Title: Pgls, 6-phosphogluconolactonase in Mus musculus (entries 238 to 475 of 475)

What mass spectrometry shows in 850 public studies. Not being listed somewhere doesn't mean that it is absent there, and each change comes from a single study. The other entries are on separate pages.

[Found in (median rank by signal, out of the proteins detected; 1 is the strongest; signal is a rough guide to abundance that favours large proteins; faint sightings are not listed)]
* pancreatic cancer organoids; #1200 of 5100 (1 study)
* Hepa 1-6 cells; #1300 of 6100 (2 studies, 660 to 2000)
* mixed forebrain culture; #990 of 3300 (1 study)
* aortic arch; #770 of 1900 (2 studies, 590 to 940)
* hypothalamus; #1100 of 3900 (9 studies, middle half 890 to 1200)
* primary myoblasts; #1200 of 5000 (2 studies, 620 to 1900)
* mIMCD-3 cells; #1300 of 5100 (2 studies, 1000 to 1500)
* cortex; #1100 of 4200 (3 studies, 750 to 1200)
* blood basophils; #1100 of 3700 (1 study)
* colonic mucus; #690 of 1500 (1 study)
* gonadal white adipose tissue; #570 of 1000 (1 study)
* bone marrow-derived dendritic cells; #950 of 2900 (2 studies, 860 to 1000)
* kidney cortex; #740 of 1700 (2 studies, 560 to 910)
* cortical astrocytes; #1100 of 3900 (2 studies, 590 to 1600)
* brain; #1200 of 4400 (43 studies, middle half 950 to 1500)
* N9 microglia; #1400 of 6300 (1 study)
* tail tendon; #860 of 2300 (1 study)
* gastruloids; #1300 of 5000 (1 study)
* hepatocytes; #1300 of 5300 (4 studies, 620 to 2000)
* metaphase II oocytes; #750 of 1600 (1 study)
* E0771 cells; #1400 of 6000 (1 study)
* hippocampus; #1200 of 4200 (42 studies, middle half 830 to 1500)
* reticulocytes; #840 of 2000 (1 study)
* RAW264.7 cells (Mus musculus with Streptococcus suis); #1000 of 2800 (1 study)
* spinal cord macrophages; #1800 of 8400 (1 study)
* primary neurons; #1800 of 9200 (1 study)
* bone marrow-derived dendritic cells (Mus musculus with Murine coronavirus); #990 of 2600 (1 study)
* naive CD4+ T cells; #1200 of 3500 (4 studies, 370 to 2900)
* LLC cells; #1400 of 5500 (1 study)
* activated T cells; #940 of 2300 (1 study)
* corpus callosum; #1400 of 5100 (2 studies, 1400 to 1500)
* ileum (Mus musculus with Schistosoma mansoni); #650 of 1100 (1 study)
* nucleus accumbens; #860 of 1900 (3 studies, 680 to 1200)
* EpH4 cells; #840 of 1800 (1 study)
* frontal cortex; #1300 of 4200 (3 studies, 780 to 1600)
* induced regulatory T cells; #1200 of 3800 (1 study)
* trachea; #720 of 1300 (1 study)
* T-cell blasts; #1300 of 4100 (1 study)
* iKras PDAC cells; #1500 of 5100 (1 study)
* B16 cells; #1500 of 5600 (1 study)
* lineage-negative bone marrow cells; #1300 of 4000 (1 study)
* quadriceps muscle; #1200 of 3100 (3 studies, 770 to 1500)
* podocytes; #1500 of 5500 (2 studies, 630 to 2400)
* pancreatic ductal adenocarcinoma xenograft (Homo sapiens with Mus musculus); #1100 of 2800 (1 study)
* small intestine epithelium; #1400 of 4200 (2 studies, 960 to 1800)
* cardiac endothelial cells; #970 of 2100 (1 study)
* cerebrospinal fluid; #930 of 1900 (3 studies, 920 to 970)
* cerebral cortex; #1500 of 5000 (13 studies, middle half 1200 to 1600)
* rod photoreceptors; #690 of 1100 (1 study)
* kidney medullary cells; #1400 of 4200 (1 study)
* lymph node fibroblastic reticular cells; #1100 of 2800 (1 study)
* MIN6 cells; #1600 of 5600 (2 studies, 1100 to 2100)
* thalamus; #2000 of 8800 (1 study)
* kidney (Mus musculus with Mouse kidney parvovirus); #1000 of 2100 (1 study)
* peritoneal exudate cells; #1500 of 4700 (1 study)
* CLU177 cells; #1400 of 4100 (1 study)
* colon epithelial cells; #1500 of 4700 (5 studies, 390 to 2400)
* natural killer cells; #1500 of 4600 (2 studies, 350 to 2700)
* diaphragm; #1800 of 6100 (1 study)
* ventral tegmental area; #1300 of 3200 (1 study)
* MEF cells; #1700 of 5100 (1 study)
* prefrontal cortex; #1700 of 5600 (4 studies, 1400 to 2200)
* lymph node T cells; #2000 of 7000 (1 study)
* cultured hippocampal neurons; #1600 of 4400 (1 study)
* flexor digitorum brevis muscle; #960 of 1700 (1 study)
* peritoneal mast cells; #1600 of 4700 (1 study)
* dentate gyrus granule cell layer; #1500 of 3700 (1 study)
* tibialis anterior muscle; #1100 of 2000 (3 studies, 940 to 1200)
* liver sinusoidal endothelial cells; #2000 of 6500 (1 study)
* Purkinje cells; #1300 of 2600 (1 study)
* dorsal root ganglion; #2200 of 7900 (3 studies, 2000 to 3300)
* spleen B cells; #1900 of 5900 (2 studies, 1300 to 2600)
* ventral mesencephalon; #990 of 1500 (1 study)
* kidney abscess (Mus musculus with Staphylococcus aureus); #1200 of 2100 (1 study)
* circle of Willis; #1700 of 4000 (1 study)
* abscess interface (Mus musculus with Staphylococcus aureus); #1300 of 2200 (1 study)
* right atrium; #2000 of 5500 (2 studies, 560 to 3500)
* CGR8 cells; #2100 of 6000 (1 study)
* Pfa1 embryonic fibroblasts; #1200 of 1900 (1 study)
* muscle satellite cells; #1400 of 2700 (1 study)
* pulmonary artery smooth muscle cells; #1400 of 2200 (1 study)
* TtT/GF cells; #1300 of 2000 (1 study)
* MPC3 cells; #1500 of 2500 (1 study)
* cortical GFP-negative cells; #1700 of 3200 (1 study)
* liver-recruited macrophages; #2000 of 4600 (1 study)
* hippocampal CA pyramidal cell layer; #1900 of 3800 (1 study)
* cultured microglia; #2600 of 7000 (1 study)
* spinal cord stem cell cultures; #2200 of 4900 (1 study)
* naive CD8+ T cells; #2100 of 4700 (2 studies, 2100 to 2200)
* motor cortex; #1400 of 2100 (1 study)
* Th2 cells; #2700 of 7200 (2 studies, 2500 to 2900)
* aortic root; #1600 of 2400 (1 study)
* glomerular endothelial cells; #2300 of 4000 (1 study)
* gastric epithelial cells; #2500 of 4400 (1 study)
* mesangial cells; #2300 of 3500 (1 study)
* colon epithelium (Mus musculus with Citrobacter rodentium); #3200 of 6300 (1 study)
* activated CD4+ T cells; #2800 of 4600 (2 studies, 2600 to 3000)
* MH22a cells; #3400 of 6300 (1 study)
* blood myeloid cells; #3600 of 6000 (1 study)
* mammary xenograft tumor (Homo sapiens with Mus musculus); #4200 of 8100 (1 study)
* ML-1 cells; #3900 of 7000 (1 study)
* cancer-associated fibroblasts; #3500 of 5500 (1 study)
* thoracic aorta; #4500 of 7900 (1 study)

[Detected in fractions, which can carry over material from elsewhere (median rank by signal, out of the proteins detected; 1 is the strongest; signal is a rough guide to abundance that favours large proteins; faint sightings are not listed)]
* bone marrow neutrophils, neutrophil extracellular traps; #140 of 4600 (1 study)
* bone marrow, cytoplasm; #200 of 7300 (1 study)
* cortical neuron neurites, neurites; #180 of 4500 (1 study)
* bone marrow neutrophils, neutrophil extracellular traps (Mus musculus with SFTS virus); #180 of 4200 (1 study)
* cortical cultures, culture medium (Mus musculus with Human alphaherpesvirus 1); #160 of 2600 (1 study)
* gonadal white adipocytes, culture medium; #320 of 6900 (1 study)
* cortical cultures, culture medium; #200 of 2500 (1 study)
* embryonic stem cells, nucleus; #310 of 4200 (1 study)
* embryonic fibroblasts, cytoplasm; #230 of 2000 (1 study)
* bone marrow-derived macrophages, culture medium; #200 of 1200 (1 study)
* astrocytes, culture medium; #350 of 3400 (1 study)
* cortical neuron soma, soma; #450 of 5800 (1 study)
* cancer-associated fibroblasts, culture medium; #360 of 3400 (1 study)
* Melan-a cells, culture medium; #190 of 850 (1 study)
* Tm1 cells, culture medium; #200 of 940 (1 study)
* embryonic fibroblasts, culture medium; #320 of 2300 (2 studies, 170 to 470)
* primary hepatocytes, culture medium; #390 of 2900 (1 study)
* mesothelial cells, cytosol; #520 of 4200 (1 study)
* bone marrow c-Kit+ cells, culture medium; #260 of 1000 (1 study)
* kidney, nuclear extract; #690 of 7200 (1 study)
* heart, membranes; #580 of 4900 (1 study)
* hippocampus, cytosol; #750 of 7800 (1 study)
* C2C12 cells, cytoplasm; #720 of 6900 (1 study)
* liver, cytoplasm; #710 of 6600 (1 study)
* lung, nuclear extract; #770 of 7400 (1 study)
* MIN6 cells, culture medium; #300 of 1100 (1 study)
* cerebral cortex, cytosol; #840 of 8200 (1 study)
* liver, nuclear extract; #750 of 6500 (1 study)
* 9091 pancreatic cancer cells, culture medium; #490 of 2700 (1 study)
* small intestinal epithelial cells, cytosol; #700 of 4900 (1 study)
* primary myoblasts, cytoplasm; #720 of 3800 (1 study)
* skeletal muscle, soluble fraction; #650 of 3100 (1 study)
* retina photoreceptor segments, photoreceptor segments; #660 of 3000 (1 study)
* pancreatic cancer cells, culture medium; #640 of 2800 (1 study)
* intestinal organoids, mitochondria; #660 of 2700 (1 study)
* iKras PDAC cells, OOPS organic phase; #660 of 2600 (1 study)
* stem cells, chromatin; #860 of 4300 (1 study)
* 8661 pancreatic cancer cells, culture medium; #730 of 2600 (1 study)
* liver, membranes; #840 of 3500 (1 study)
* epiblast stem cells, chromatin; #920 of 4000 (1 study)
* embryonic stem cells, cytosol; #880 of 3300 (1 study)
* MH-S cells, extracellular vesicles; #1000 of 4300 (1 study)
* hippocampus, synaptosomes; #1100 of 5000 (3 studies, 650 to 1900)
* embryonic fibroblasts, membranes; #960 of 3700 (1 study)
* frontal cortex, synaptosomes; #890 of 3100 (1 study)
* pancreas, soluble fraction; #1100 of 4000 (1 study)
* bone marrow, membranes; #1600 of 8500 (1 study)
* liver, post-nuclear supernatant; #1100 of 3800 (1 study)
* brain microvessels, microvascular fragments; #1800 of 9100 (1 study)
* retina, membranes; #1200 of 4200 (1 study)
* inferior colliculus, synaptosome-enriched P2 fraction; #1400 of 4700 (1 study)
* cerebral cortex, synaptosomes; #1800 of 8100 (1 study)
* cerebral cortex, synaptoneurosomes; #1900 of 8600 (1 study)

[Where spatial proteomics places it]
* cytosol; kidney, liver, tibialis anterior muscle, RAW264.7 cells

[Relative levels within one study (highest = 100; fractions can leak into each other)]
* spleen 100, thymus 77, lung 41, kidney 9
* 4-cell embryo 100, late 2-cell embryo 100, late 1-cell embryo 89, MII oocytes 89, down to blastocyst 29
* skeletal muscle 100, muscle-tendon junction 86, tendon 50
* microglia 100, BV-2 cells 71, cultured microglia 20
* liver 100, kidney 69, brain 44
* bone marrow 100, heart 87, gonadal adipose tissue 83, liver 69, down to small intestine 28
* sciatic nerve 100, paw skin 60, dorsal spinal cord 53, dorsal root ganglion 37
* fractions of neural stem cells: cytosol 100, whole 46, nucleus 5
* fractions of 4T1 cells: large extracellular vesicles 100, blebbisomes 71, small extracellular vesicles 62, 2800 g pellet 53, down to motile vesicles 43

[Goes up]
* mouse embryonic fibroblasts and early iPSC colonies during reprogramming with Yamanaka factors | day 3 vs day 0 of reprogramming, CYLD-deficient | quantified only in KO day 3 (n=3)
* mouse embryonic stem cell-derived gastruloids | 96 h vs 0 h | 1.5x (n=3)
* mouse embryonic stem cell-derived gastruloids | 120 h vs 0 h | 1.9x (n=3)
* mouse embryonic stem cell-derived gastruloids | 72 h vs 0 h | 1.7x (n=3)
* neutrophils differentiated from mouse Hoxb8 cells for 4 days vs mouse Hoxb8 cell-derived progenitors, before differentiation | day 4 neutrophils vs day 0 progenitors, control cells | 1.7x (n=3)
* mouse kidney medullary (KM) cells | ethanol vs untreated, in wild-type cells | 2.3x (n=3)
* mouse kidney medullary (KM) cells | ethanol vs untreated, in Bbs4 knockout cells | 2.1x (n=3)
* mouse macrophages in culture | Neisseria OMVs (50 µg/mL, 24 h) vs PBS | 1.6x (n=3)
* cultured primary mouse mast cells | IL-4 and IL-33 vs untreated | 1.6x (n=4)
* cultured primary mouse mast cells | IgE, IL-4 and IL-33 vs untreated | 1.9x (n=4)
* matrix vesicles isolated from extracellular matrix of MC3T3-E1 mouse osteoblast cultures | day 21 vs day 7 of osteogenic differentiation | 1.7x (n=3)
* prostate tissue of mice | hormone pellet (8 weeks) vs untreated | 1.7x (n=7)
* subcutaneous white adipose tissue of male C57BL/6J mice | cold (5 °C) vs thermoneutral (30 °C), 3 weeks | 1.9x (n=5)
* urine of mice | IL-33 (day 19) vs PBS | 2.4x (n=3)

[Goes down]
* primary B cells from mouse lymph nodes, activated in culture | LPS + IL-4 stimulation vs naive | 3.2x (n=3)
* CD19+ B cells sorted from lymph nodes of adult C57BL/6 mice | LPS and IL-4 (24 h) vs naive | 3.5x (n=3)
* B cells purified from lymph nodes of adult C57BL/6 mice | anti-CD40 + IL-4 (40 h) vs naive | 2.5x (n=3)
* B cells purified from lymph nodes of adult C57BL/6 mice | anti-IgM (40 h) vs naive | 1.6x (n=3)
* B cells purified from lymph nodes of adult C57BL/6 mice | anti-IgM + anti-CD40 (40 h) vs naive | 1.6x (n=3)
* B cells purified from lymph nodes of adult C57BL/6 mice | anti-IgM + anti-CD40 + IL-4 (40 h) vs naive | 2x (n=3)
* B cells purified from lymph nodes of adult C57BL/6 mice | anti-IgM + IL-4 (40 h) vs naive | 2.1x (n=3)
* blastocysts from C57BL/6J female x PWK/PhJ male mice, cultured in vitro from 8-cell embryos vs full-grown oocytes of C57BL/6J female mice | blastocyst vs full-grown oocyte | 3.1x (n=2)
* brain of C57BL/6J mice | 4 weeks vs 1 week of age | 1.7x (n=9)
* interscapular brown adipose tissue of mice | high-fat diet vs normal chow diet | 1.3x (n=4)
* activated CD8+ T cells from mice | NAE1 knockout vs wild type | 2.1x (n=4)
* CD8+ T cells from wild-type mice | CD3/CD28 stimulation for 48 h vs not stimulated, Foxk1 knockout | 2.4x (n=4)
* cerebellum of 10-day-old mice | Pex2 knockout vs control | 1.5x (n=5)
* EpCAM+ colonic epithelial cells sorted from distal colon of C57BL/6 mice | wild-type C. rodentium-attached cells (6 dpi) vs uninfected | 3.2x (n=3)
* EpCAM+ colonic epithelial cells sorted from distal colon of C57BL/6 mice | CRM12 C. rodentium-attached cells (6 dpi) vs uninfected | 2.8x (n=3)
* EpCAM+ colonic epithelial cells sorted from distal colon of C57BL/6 mice | C. rodentium-attached vs non-attached cells, wild-type infection at 6 dpi | 1.6x (n=3)
* EpCAM+ colonic epithelial cells sorted from distal colon of C57BL/6 mice | C. rodentium-attached vs non-attached cells, CRM12 infection at 6 dpi | 1.6x (n=3)
* mouse embryonic fibroblasts and early iPSC colonies during reprogramming with Yamanaka factors | CYLD-deficient vs wild-type, day 3 of reprogramming | 1.9x (n=3)
* mouse embryonic fibroblasts and early iPSC colonies during reprogramming with Yamanaka factors | CYLD-deficient vs wild-type, day 4 of reprogramming | 1.9x (n=3)
* 46C mouse embryonic stem cells | 2i + LIF medium vs serum + LIF medium | 1.6x (n=2)
* ultrapure mitochondria isolated from hearts of 17-week-old mice | Ssbp1 knockout vs control | 2.5x (n=5)
* hearts of mice | AAV wild-type Rbm20 vs PBS, in wild-type mice | 1.3x (n=4)
* immortalized adult-derived mouse microglial (IMG) cells | LPS (24 h) vs untreated, in Kdm5b knockout cells | 1.5x (n=3)
* intestinal epithelial cells isolated from the colon of mice | wild-type Citrobacter rodentium infection vs uninfected | 1.7x (n=2)
* whole lenses of postnatal day 1 C57BL/6J mice | K6W-Ub transgenic vs wild type, at postnatal day 1 | 1.3x (n=3)
* liver of male C57BL/6 mice | CCl4 vs olive oil control | 1.3x (n=3)
* mouse embryonic fibroblast (MEF) cells | osmotic stress (sucrose 450 mosm/L, 24 h) vs control medium, both mock transfected | 3.1x (n=5)
* mouse embryonic fibroblast (MEF) cells | osmotic stress (sucrose 450 mosm/L, 24 h) vs control medium, both Bpgm knockdown | 2.3x (n=5)
* mouse NIH-3T3 fibroblasts | valinomycin with oleic acid vs valinomycin alone | 1.6x (n=3)
* primary hepatocytes isolated from liver of adult male C57BL/6NTac mice and 2D-cultured vs liver of adult male C57BL/6NTac mice | 24 h 2D culture of primary hepatocytes vs whole liver | 1.9x (n=8)
* right ventricle of mice | Pkp2 conditional knockout vs control | 1.4x (n=5)
* skin of mice | skin incision vs sham | 1.8x (n=3)

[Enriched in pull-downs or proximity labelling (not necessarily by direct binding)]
* streptavidin pull-downs of biotin-tetrazine clicked proteins from mouse DC2.4 dendritic cells | 10 µM sterculic acid vs vehicle, no LPS | 3.2x (n=3)
* streptavidin pull-downs of biotin-tetrazine clicked proteins from mouse DC2.4 dendritic cells | 10 µM sterculic acid vs vehicle, both after 100 ng/mL LPS for 24 h | 3.2x (n=3)
* anti-HA pull-downs from immortalized mouse embryonic fibroblasts | LysoTag lysosome IP vs mock IP, VPS35 D620N | quantified only in D620N lysosome IP (n=6)
* EU-RNA click-chemistry pull-downs from mouse embryonic stem cells | EU-labelled vs no-EU control, 6 h of NANOG degradation | quantified only in EU 6 h (n=3)
* anti-HA lysosome immunoprecipitates from mouse Neuro-2a neuroblastoma cells | TMEM192-3xHA anti-HA LysoIP vs untagged background, cells expressing human APOE3 | 11x (n=3)
* anti-HA lysosome immunoprecipitates from mouse Neuro-2a neuroblastoma cells | TMEM192-3xHA anti-HA LysoIP vs untagged background, cells expressing human APOE4 | 7.3x (n=3)

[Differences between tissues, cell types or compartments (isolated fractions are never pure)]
* extracellular vesicles from mouse 4T1 breast cancer cells | MoVes vs large EVs | 2.6x lower (n=3)
* Mus musculus bone marrow monocytes | CD11b-high vs CD11b-low precursors, both from control mice | 1.5x higher (n=4)
* Mus musculus | brain capillary fraction vs whole brain lysate | 5.8x lower (n=4)
* fractions of E14 mouse embryonic stem cells | nuclear extract vs cytosolic fraction | 5.3x lower (n=2)
* FACS-sorted cells from mouse embryonic stem cell-derived gastruloids | BFP-positive vs reporter-negative cells | 1.7x lower (n=3)
* Mus musculus | kidney vs brain | 1.6x higher (n=2)
* Mus musculus | liver vs brain | 2.3x higher (n=2)
* Mus musculus | lung vs kidney | 3.8x higher (n=3)
* Mus musculus nuclear extract | lung vs liver, ZT10 | 2.4x lower (n=3)
* mouse neural stem cells | nucleus vs whole cell input | 9.2x lower (n=4)
* mouse neural stem cells | nucleus vs cytosol | 20x lower (n=4)
* Mus musculus | pDC vs cDC2 | 10x higher (n=4)
* Mus musculus | outer nuclear layer vs photoreceptor segments, in control mice | 4.3x lower (n=6)
* Mus musculus | epithelial cell-enriched fraction vs whole jejunum tissue | 1.9x lower (n=9)
* Mus musculus T-cell blasts | exosomes vs parental cell lysate | 11x lower (n=3)
* soleus muscle of mice, dissected into parts | tendon vs central muscle | 2.1x lower (n=4)
* soleus muscle of mice, dissected into parts | tendon vs muscle-tendon junction | 1.7x lower (n=4)

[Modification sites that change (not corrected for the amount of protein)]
* S178 phosphorylation (Q9CQ60): mouse Ba/F3 pro-B cells expressing JAK2 | JAK2 V617F vs wild-type JAK2, both untreated | 1.6x lower (n=4)
* S178 phosphorylation (Q9CQ60): mouse Ba/F3 pro-B cells expressing JAK2 | ruxolitinib and EPO vs EPO alone, wild-type JAK2 | 2.3x lower (n=4)
* S49 phosphorylation (Q9CQ60): liver of mice | long-acting glucagon analogue vs vehicle, chow diet | 2.4x lower (n=4)